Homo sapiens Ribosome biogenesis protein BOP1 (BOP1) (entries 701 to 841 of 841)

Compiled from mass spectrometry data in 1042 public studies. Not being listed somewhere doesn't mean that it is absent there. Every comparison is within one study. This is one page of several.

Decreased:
- Ngn2-induced neurons (18 days) vs hiPSCs, in human hiPSC-derived Ngn2-induced neurons vs human hiPSCs: 4x (n=2)
- day 1 vs day 0 of neuronal differentiation, in H9 human embryonic stem cells differentiating into induced neurons by NGN2 induction: 2.2x (n=2)
- day 2 vs day 0 of neuronal differentiation, in H9 human embryonic stem cells differentiating into induced neurons by NGN2 induction: 2.6x (n=2)
- day 4 vs day 0 of neuronal differentiation, in H9 human embryonic stem cells differentiating into induced neurons by NGN2 induction: 3x (n=2)
- day 6 vs day 0 of neuronal differentiation, in H9 human embryonic stem cells differentiating into induced neurons by NGN2 induction: 3.6x (n=2); this study has 3 more such comparisons
- 9 days of differentiation vs undifferentiated iPSCs, in human iPSC-derived NGN2-induced glial-free excitatory neurons (igNeurons) differentiated from iPSCs: quantified only in iPSC day 0 (n=3)
- day 40 neurons vs undifferentiated iPSCs, in human iPSC-derived NGN2-induced glial-free excitatory neurons (igNeurons) differentiated from iPSCs: quantified only in iPSC day 0 (n=3)
- day 7 of neuronal induction vs undifferentiated iPSCs, in human iPSC-derived cells carrying doxycycline-inducible NGN2, cultured feeder-free: 2.4x (n=3)
- day 14 of neuronal induction vs undifferentiated iPSCs, in human iPSC-derived cells carrying doxycycline-inducible NGN2, cultured feeder-free: 2.3x (n=3)
- day 60 vs day 5 of maturation, wild type, in human iPSC-derived cardiomyocytes: 11x (n=3)
- day 60 vs day 5 of maturation, cTnC D65A mutant, in human iPSC-derived cardiomyocytes: 3x (n=3)
- iPSC-derived endothelial cells (day 21) vs undifferentiated iPSCs, in human iPSC-derived endothelial cells vs human induced pluripotent stem cells: 2.2x (n=3)
- day 17 of differentiation vs day 0, in human induced pluripotent stem cells differentiated into keratinocytes in culture: 2.9x (n=5)
- day 7 of neuronal differentiation vs undifferentiated iPSCs, in human KOLF2.1J iPSCs differentiated into neurons in culture: 1.9x (n=5)
- day 10 of neuronal differentiation vs undifferentiated iPSCs, in human KOLF2.1J iPSCs differentiated into neurons in culture: 3.3x (n=5)
- day 14 of neuronal differentiation vs undifferentiated iPSCs, in human KOLF2.1J iPSCs differentiated into neurons in culture: 3.6x (n=5)
- day 21 of neuronal differentiation vs undifferentiated iPSCs, in human KOLF2.1J iPSCs differentiated into neurons in culture: 4.1x (n=5)
- day 28 of neuronal differentiation vs undifferentiated iPSCs, in human KOLF2.1J iPSCs differentiated into neurons in culture: 4.9x (n=5)
- day 11 of differentiation vs day 0 iPSCs, in human Ff-I01 iPSCs differentiated into hepatocyte-like cells in 2D culture: 1.4x (n=3)
- day 13 of differentiation vs day 0 iPSCs, in human Ff-I01 iPSCs differentiated into hepatocyte-like cells in 2D culture: 1.5x (n=3)
- day 21 of differentiation vs day 0 iPSCs, in human Ff-I01 iPSCs differentiated into hepatocyte-like cells in 2D culture: 2.1x (n=3)
- apical-out suspension culture vs Matrigel culture, both in differentiation medium for 6 days, in human jejunal enteroids derived from adult stem cells: 2.3x (n=4)
- PMA vs untreated, in SNORD127-inactivated cells, in human K562 cells with SNORD127 gene inactivated: 1.5x (n=3)
- heat shock (0 h recovery) vs mock shock, in NP-40-soluble proteins of human K562 cells: 1.3x (n=3)
- heat shock (1 h recovery) vs mock shock, in NP-40-soluble proteins of human K562 cells: 1.3x (n=3)
- heat shock (2 h recovery) vs mock shock, in NP-40-soluble proteins of human K562 cells: 1.5x (n=3)
- ATP6V1E1 knockdown vs non-targeting control, in lysosomes isolated by Lyso-IP from human K562 CRISPRi cells (total lysosomal extract): 2.6x (n=3)
- 10 nM R1881 vs ethanol vehicle, in human LNCaP cells grown in charcoal-stripped serum medium: 1.8x (n=3)
- day 15 of differentiation vs day 0, wild type, in human LUHMES cells differentiated towards neurons in culture: 5.9x (n=3)
- TGF-β1 (10 days) vs untreated, in human MCF10A cells: 1.4x (n=2)
- palbociclib (7 days) vs DMSO, in serum-containing medium, in human MDA-MB-231 breast cancer cells: 2.5x (n=2)
- palbociclib (7 days) vs DMSO, serum-free medium for the last 24 h, in human MDA-MB-231 breast cancer cells: 1.9x (n=3)
- MDA-MB-231 triple-negative breast cancer cells vs non-tumorigenic MCF-10A cells, in human MDA-MB-231 breast cancer cells vs human MCF-10A breast epithelial cells: 1.9x (n=9)
- radioresistant vs parental (radiosensitive), in human MDA-MB-231 triple-negative breast cancer cells: 2.1x (n=3)
- IGF1 supplementation vs none, day 9 of differentiation, in primary human myotubes differentiated in culture from skeletal muscle myoblasts in serum-free medium: 1.5x (n=4)
- neural progenitor cells vs pluripotent stem cells, in neural progenitor cells differentiated from human induced pluripotent stem cells vs human induced pluripotent stem cells: 2.1x (n=6)
- day 21 neural stem cells vs day 0 iPSCs, in 3D neural stem cell spheroids derived from human SBAD2 iPSCs by neural induction vs human SBAD2 induced pluripotent stem cells: 8.2x (n=5)
- wheldone (1 µM, 24 h) vs DMSO, in human OV231 ovarian cancer cells: 1.5x (n=3)
- BCL2 inhibitor (72 h) vs DMSO, in human high-grade serous ovarian cancer cells: 1.5x (n=3)
- MEK inhibitor (72 h) vs DMSO, in human high-grade serous ovarian cancer cells: 1.6x (n=3)
- 500 nM brequinar (7 days) vs DMSO, in human PaTu-8902 pancreatic cancer cells: 1.5x (n=3)
- 5 uM brequinar (7 days) vs DMSO, in human PaTu-8902 pancreatic cancer cells: 1.7x (n=3)
- day 3 vs day 0 of neuronal induction, 2D culture, in human ReNcell neural stem cells differentiated into neurons: 2.1x (n=2)
- day 8 vs day 0 of neuronal induction, 2D culture, in human ReNcell neural stem cells differentiated into neurons: 2.9x (n=2)
- day 18 vs day 0 of neuronal induction, 2D culture, in human ReNcell neural stem cells differentiated into neurons: 2.7x (n=2)
- day 3 vs day 0 of neuronal induction, 3D culture, in human ReNcell neural stem cells differentiated into neurons: 2.1x (n=2); this study has 2 more such comparisons
- FLCN knockout vs FLCN wild-type, in human RPTEC/TERT1 renal proximal tubular epithelial cells: 1.7x (n=3)
- differentiated vs undifferentiated, wild type, in human SH-SY5Y neuroblastoma cells: 1.8x (n=3)
- retinoic acid in 10% FBS for 6 days vs undifferentiated, in human SH-SY5Y neuroblastoma cells: 1.8x (n=3)
- retinoic acid then retinoic acid plus TPA in 10% FBS for 6 days vs undifferentiated, in human SH-SY5Y neuroblastoma cells: 1.6x (n=3)
- retinoic acid in 3% FBS for 6 days vs undifferentiated, in human SH-SY5Y neuroblastoma cells: 2x (n=3)
- retinoic acid then retinoic acid plus TPA in 3% FBS for 6 days vs undifferentiated, in human SH-SY5Y neuroblastoma cells: 2x (n=3)
- FB23-2 (8 µM, 24 h) vs DMSO, in patient-derived SU-DIPGXIII diffuse midline glioma cells: quantified only in DMSO control (n=3)
- oxaliplatin vs untreated, both with scramble siRNA, in human SW620 colorectal cancer cells: 14x (n=3)
- oxaliplatin vs untreated, both with OGT knockdown, in human SW620 colorectal cancer cells: 47x (n=3)
- PMA-differentiated M0 macrophages vs undifferentiated THP-1 monocytes, in PMA-differentiated human THP-1 macrophages vs human THP-1 cells: 2x (n=3)
- 2% DMSO vs N2B27 medium without DMSO, in human naive pluripotent stem cells differentiated in 2D culture toward trophectoderm: 1.5x
- DON vs untreated, in human U1 promonocytic cells latently infected with HIV-1: 1.4x (n=3)
- DON plus prostratin vs untreated, in human U1 promonocytic cells latently infected with HIV-1: 1.4x (n=3)
- DON vs untreated, in human U937 promonocytic cells: 1.4x (n=3)
- DON plus prostratin vs untreated, in human U937 promonocytic cells: 1.5x (n=3)
- aging vs control, in human WI-38 fibroblast cells: 1.8x

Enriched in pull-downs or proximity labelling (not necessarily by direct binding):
- GFP-USP11(C318S) pull-down vs GFP alone, in anti-GFP pull-downs from human 293 cells: quantified only in USP11 C318S (n=3)
- BRD9-TurboID vs mCherry-TurboID control, in streptavidin pull-downs of biotinylated proteins from human A549 cells expressing BRD9-TurboID vs streptavidin pull-downs of biotinylated proteins from human A549 cells expressing mCherry-TurboID: 3.1x (n=3)
- p62 pull-down vs IgG control, untreated cells, in anti-p62 immunoprecipitates from human A549 cells vs IgG control immunoprecipitates from human A549 cells: 5.7x (n=4)
- BirA*-TLK2 pull-down vs BirA* alone, in streptavidin pull-downs of biotinylated proteins from human AD-293 cells transiently expressing BirA* fusions, grown with biotin: 2.5x (n=9)
- GFP-ELOF1 pull-down vs GFP alone, untreated, in GFP pull-downs from chromatin-enriched fractions of human cells: 11x (n=4)
- GFP-ELOF1 pull-down vs GFP alone, after UV, in GFP pull-downs from chromatin-enriched fractions of human cells: quantified only in ELOF1 UV (n=4)
- mutant GFP-ELOF1 pull-down vs GFP alone, untreated, in GFP pull-downs from chromatin-enriched fractions of human cells: 22x (n=4)
- mutant GFP-ELOF1 pull-down vs GFP alone, after UV, in GFP pull-downs from chromatin-enriched fractions of human cells: quantified only in ELOF1 mutant UV (n=4)
- GFP-TAF2-IDR pull-down vs control pull-down, in anti-GFP pull-downs from human cultured cells: 3.3x (n=4)
- guanidine-extracted ECM-enriched fraction vs tissue lysis buffer soluble fraction, in engineered vascular tissues (fibrin-based 3D hydrogels) from primary human aortic smooth muscle cells, deglycosylated: 9.3x (n=7)
- ADAR1 p110 wild-type bait vs GFP control bait, interferon treated, in tagged-bait pull-downs from human Flp-In T-REx 293 cells: 19x (n=3)
- ADAR1 p150 wild-type bait vs GFP control bait, interferon treated, in tagged-bait pull-downs from human Flp-In T-REx 293 cells: 11x (n=3)
- UTP4-GFP pull-down vs control, in anti-GFP pull-downs from human HCT116 cells: 3.2x (n=3)
- TSR1-GFP pull-down vs untagged control, in anti-GFP pull-downs from human HCT116 cells: 2.4x (n=3)
- PES1-GFP pull-down vs untagged control, in anti-GFP pull-downs from human HCT116 cells: 12x (n=5)
- GTPBP4-GFP pull-down vs untagged control, in GFP-trap pull-downs from human HCT116 cells: 3.5x (n=3)
- RPN11-tag pull-down vs untagged wild-type control, both crosslinked, in streptavidin pull-downs from human HCT116 cells: 3.2x (n=2)
- RPN11-biotin pull-down vs untagged wild-type control, not crosslinked, in streptavidin pull-downs from human HCT116 cells: 3.8x (n=2)
- wild-type FUBI-eS30-StHA pull-down vs HASt-GFP pull-down, in StrepTactin pull-downs from human HEK293 Flp-In T-REx cells: quantified only in FUBI-eS30 WT (n=3)
- G73,74A FUBI-eS30-StHA pull-down vs HASt-GFP pull-down, in StrepTactin pull-downs from human HEK293 Flp-In T-REx cells: quantified only in G73,74A mutant (n=3)
- KAT6A wild-type pull-down vs GFP alone, in anti-FLAG pull-downs from human HEK293 cells stably expressing FLAG-HA-tagged proteins: quantified only in KAT6A wild-type (n=2)
- EHMT2-BirA*Flag pull-down vs BirA*Flag alone, in streptavidin pull-downs from human HEK293 cells: 4.8x (n=3)
- tLT330-BirA*Flag pull-down vs BirA*Flag alone, in streptavidin pull-downs from human HEK293 cells: 4.4x (n=3)
- APEX2-ULK1 vs APEX2 alone, both with FIP200 siRNA, in APEX2 proximity-labelling streptavidin pull-downs from human HEK293 Flp-In T-REx cells: 2.4x (n=3)
- AMP-Rlig1 pull-down vs bead control, menadione-treated cells, in pull-downs with recombinant AMP-Rlig1 from lysates of human HEK293 Rlig1-knockout cells vs pull-downs with beads alone from lysates of human HEK293 Rlig1-knockout cells: 8.3x (n=3)
- K57A-Rlig1 pull-down vs bead control, menadione-treated cells, in pull-downs with recombinant K57A-Rlig1 from lysates of human HEK293 Rlig1-knockout cells vs pull-downs with beads alone from lysates of human HEK293 Rlig1-knockout cells: 4.8x (n=3)
- YAP1 antibody IP in parental cells vs YAP1 antibody IP in YAP1 knockout cells, in endogenous immunopurifications from human HEK293A cells: 4.3x (n=3)
- wild-type RPAP3-FLAG pull-down vs empty FLAG vector, in anti-FLAG pull-downs from human HEK293T cells: quantified only in RPAP3 WT (n=3)
- 3xFLAG-PDCD11 pull-down vs empty FLAG vector, with non-targeting siRNA, in anti-FLAG pull-downs from human HEK293T cells: quantified only in PDCD11 siCTRL (n=3)
- 3xFLAG-RRP1B pull-down vs empty FLAG vector, with non-targeting siRNA, in anti-FLAG pull-downs from human HEK293T cells: quantified only in RRP1B siCTRL (n=3)
- wild-type 3xFLAG-RPAP3 pull-down vs empty FLAG vector, in anti-FLAG pull-downs from human HEK293T cells: quantified only in RPAP3 WT (n=3)
- ZBTB11-GFP pull-down vs GFP alone, in anti-GFP chromatin pull-downs from human HEK293T cells with doxycycline-induced GFP-tagged protein: quantified only in ZBTB11-GFP (n=2)
- ZBTB7A-GFP pull-down vs GFP alone, in anti-GFP chromatin pull-downs from human HEK293T cells with doxycycline-induced GFP-tagged protein: quantified only in ZBTB7A-GFP (n=2)
- CEP70 CC1-2 fragment pull-down vs RAF1 control pull-down, in anti-FLAG pull-downs from human HEK293T cells transfected with N-terminal Strep-Flag-tagged constructs: 31x (n=6)
- FLAG-SpCas9 wild type pull-down vs FLAG empty vector, in anti-FLAG pull-downs from human HEK293T cells: 7.3x (n=3)
- FLAG-SpCas9 EAAE mutant pull-down vs FLAG empty vector, in anti-FLAG pull-downs from human HEK293T cells: 3.2x (n=2)
- FLAG-MAPK1 pull-down vs empty vector pull-down, in anti-FLAG pull-downs from human HKE3 colon cancer cells: 3.8x (n=6)
- cZNF292 circRNA probe pull-down vs control probe pull-down, in 2'O-Me RNA antisense affinity purifications from human umbilical vein endothelial cells (HUVEC) lysates: 3.2x (n=8)
- His6-Max pull-down vs His6-GFP control pull-down, in His6-tagged bait pull-downs on m-IMAC columns from human MCF-7 cell lysate: 3.7x (n=3, technical repeats)
- anti-USP15 IP vs IgG IP, both after mitomycin C, in immunoprecipitates from human MV4-11 acute myeloid leukemia cells: 3.2x (n=3)
- anti-BCOR pull-down vs rabbit IgG, DMSO-treated cells, in RIME pull-downs from human OCI-Ly7 lymphoma cells: 4.3x (n=4)
- anti-PCGF6 pull-down vs rabbit IgG, DMSO-treated cells, in RIME pull-downs from human OCI-Ly7 lymphoma cells: 3.5x (n=4)
- V5-CT45 pull-down vs V5 alone, in anti-V5 pull-downs from human OVCAR5 ovarian cancer cells: 13x (n=3)
- poly(I:C) vs poly(C), in nucleic acid affinity pull-downs from lysates of human THP-1 cells: 15x (n=4)
- FLAG-MRG15 wild type pull-down vs empty vector, no UV, in anti-FLAG pull-downs from human U2OS cells overexpressing N-terminally FLAG-tagged constructs: 6.1x (n=2)

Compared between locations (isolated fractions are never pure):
- embryonal carcinoma cells vs foreskin fibroblasts, in Homo sapiens: 6.1x higher (n=3)
- late vs early endosomes, infected without amphotericin B, in Homo sapiens A549 cells: 1.5x lower (n=3)
- cancer-associated fibroblasts vs cancer cell lines, in Homo sapiens: 2.1x lower (n=3)
- nucleus vs cytosol, resting cells, in Homo sapiens CD4+ T cells: 4.2x higher (n=3)
- nucleus vs cytoplasm in mock-infected cells, in Homo sapiens cultured cells: 120x higher (n=4)
- embryonic stem cells vs foreskin fibroblasts, in Homo sapiens: 3.1x higher (n=3)
- FOXJ1-positive vs FOXJ1-negative epithelium, in laser-microdissected epithelial cells from human fallopian tube lesions and high-grade serous carcinoma: 2x lower (n=25)
- fibroblasts vs iPSCs, in Homo sapiens: 1.5x lower (n=3)
- foreskin fibroblasts vs HS980 embryonic stem cells, in Homo sapiens: 1.6x lower (n=3)
- nuclear vs cytoplasmic fraction, mock-infected, in Homo sapiens foreskin fibroblasts: 87x higher (n=3)
- HCT116 vs HCT15 cells, both with BSA vehicle, in Homo sapiens: 2.2x higher (n=6)
- nuclear fraction vs cytoplasmic fraction, in Homo sapiens HEK293F cells: 6.7x higher (n=4)
- microsomes vs cell lysate, in human HEK293T cells expressing cleavable epitope-tagged REEP5: 3x higher (n=3)
- HepG2 cells vs PH5CH hepatocytes, in Homo sapiens: 1.6x higher (n=3)
- HLE cells vs PH5CH hepatocytes, in Homo sapiens: 2x higher (n=3)
- HUVECs vs iPSCs, in Homo sapiens: 2.6x lower (n=3)
- neurites vs somata, wild-type ZNF804A, in Homo sapiens iPSC-derived cortical neurons: 2.5x lower (n=5)
- KURAMOCHI vs OVSAHO cells, in Homo sapiens: 1.6x lower (n=6)
- KURAMOCHI vs NIHOVCAR3 cells, in Homo sapiens: 1.6x lower (n=6)
- MoVes vs small EVs, in extracellular vesicles from human MDA-MB-231 breast cancer cells: 3.3x lower (n=3)
- nucleus vs whole cell input, in human neural stem cells: 4.8x higher (n=4)
- nucleus vs cytosol, in human neural stem cells: 6.1x higher (n=4)

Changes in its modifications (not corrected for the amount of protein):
- S126 and/or S127 phosphorylation (Q14137): okadaic acid vs untreated, in human retinal pigment epithelial cells: 1.5x lower (n=3)
- S126 and/or S127 phosphorylation (Q14137): DYRK1B-SFB overexpression (doxycycline, 36 h) vs DYRK1B control line, in human RPE1 epithelial cells: 1.3x lower (n=2)
- S126 and/or S127 phosphorylation (Q14137): 2 µM rosiglitazone vs solvent control, in differentiated human SGBS adipocytes at day 12: 15x lower (n=4)
- S126 and/or S127 phosphorylation (Q14137): ETC-159 (56 h) vs vehicle, in orthotopic xenograft tumours of human HPAF-II pancreatic cancer cells in NSG mice: 1.5x lower (n=5)
- S127 phosphorylation (Q14137): MRTX1257 (24 h) vs DMSO, in human SW837 colorectal cancer cells: 1.4x higher (n=4)
- T106 phosphorylation (Q14137): 30 min anti-IgM stimulation vs unstimulated, both with DMSO solvent, in human BL-2 Burkitt lymphoma cells: 1.3x lower (n=2)
- T106 phosphorylation (Q14137): 10% serum (10 min) vs untreated, in human cardiac myocytes (HCM) in culture: 3.8x higher (n=4)
- T106 phosphorylation (Q14137): 10% serum (10 min) vs untreated, in human ML-1 cells: 1.8x higher (n=4)
- T106 phosphorylation (Q14137): LB-100 (4 µM, 12 h) vs untreated, in human SW-480 colorectal adenocarcinoma cells: 3.4x higher (n=4)
- T197 phosphorylation (Q14137): copanlisib plus subasumstat (24 h) vs vehicle control (24 h), in human pancreatic ductal adenocarcinoma cells: 1.7x lower (n=3)
- Y122 phosphorylation (Q14137): 10% serum (10 min) vs untreated, in human ML-1 cells: 28x higher (n=4)
- Y122 phosphorylation (Q14137): okadaic acid vs untreated, in human retinal pigment epithelial cells: 1.5x lower (n=3)